**ABCB25 (ABC transporter B family member 25, mitochondrial), Arabidopsis thaliana**

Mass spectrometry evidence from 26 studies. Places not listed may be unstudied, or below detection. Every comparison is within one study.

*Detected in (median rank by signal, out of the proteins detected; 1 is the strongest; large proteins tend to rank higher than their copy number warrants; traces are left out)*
  cell suspension culture — rank 1400 of 4800 (1 study)
  leaf epidermis — rank 1200 of 3700 (1 study)
  leaf epidermis (Arabidopsis thaliana with Fusarium graminearum) — rank 1200 of 3600 (1 study)
  leaf — rank 1900 of 3400 (4 studies, 1700 to 2500)
  shoot — rank 2400 of 5200 (4 studies, 1000 to 3100)
  seedling — rank 2400 of 4800 (6 studies, 2000 to 4000)
  cultured cells — rank 2500 of 5100 (2 studies, 2200 to 2800)
  seed — rank 3100 of 7800 (1 study)
  root — rank 3900 of 7100 (4 studies, 3100 to 5500)
  whole plant — rank 4100 of 7400 (2 studies, 2000 to 6200)

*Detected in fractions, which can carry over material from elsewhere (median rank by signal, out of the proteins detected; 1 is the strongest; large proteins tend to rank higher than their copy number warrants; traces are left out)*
  root, plasma membrane — rank 840 of 4800 (1 study)
  chloroplasts — rank 1000 of 3700 (1 study)
  seed, polysomes — rank 1300 of 5300 (1 study)

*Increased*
  Arabidopsis thaliana plants; carbon starvation vs control with carbon, in atg7 knockout: 1.5× (n=4)

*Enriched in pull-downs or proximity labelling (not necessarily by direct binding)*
  mitochondria from flower buds of Arabidopsis thaliana expressing the IMTACT construct; IMTACT affinity-purified vs crude mitochondrial fraction, flower buds: 3× (n=4)